== Il17rc (Interleukin-17 receptor C), Mus musculus [Q8K4C2] ==

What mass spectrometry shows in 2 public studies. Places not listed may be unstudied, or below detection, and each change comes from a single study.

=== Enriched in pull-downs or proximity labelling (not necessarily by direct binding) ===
* IL-17 stimulation (15 min) vs post-lysis control, in IL-17 receptor complex pull-downs from mouse ST2 cells: quantified only in IL-17 stimulated (n=5)
* IL-17 stimulation (15 min) vs post-lysis control, wild-type cells, in IL-17 receptor complex pull-downs from mouse ST2 cells: 55× (n=2)
* SF-IL-17A stimulation of cells (15 min) vs SF-IL-17A added after lysis, in SF-IL-17A tandem affinity pull-downs from mouse ST2 stromal cells: 44× (n=13)